## H3-3A (Histone H3) in Equus caballus

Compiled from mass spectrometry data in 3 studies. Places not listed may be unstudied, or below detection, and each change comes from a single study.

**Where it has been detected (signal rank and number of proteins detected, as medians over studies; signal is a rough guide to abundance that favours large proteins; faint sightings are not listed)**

* endometrium; rank 9 of 2000 (1 study)
* superficial digital flexor tendon; rank 37 of 4600 (1 study)
* articular cartilage; rank 32 of 3000 (1 study)
* common digital extensor tendon; rank 57 of 3800 (1 study)
* deep digital flexor tendon; rank 120 of 3900 (1 study)

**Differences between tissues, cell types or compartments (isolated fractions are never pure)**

* Equus caballus; deep digital flexor tendon vs common digital extensor tendon: 2.6x lower (n=19)
* Equus caballus; superficial digital flexor tendon vs common digital extensor tendon: 2x higher (n=19)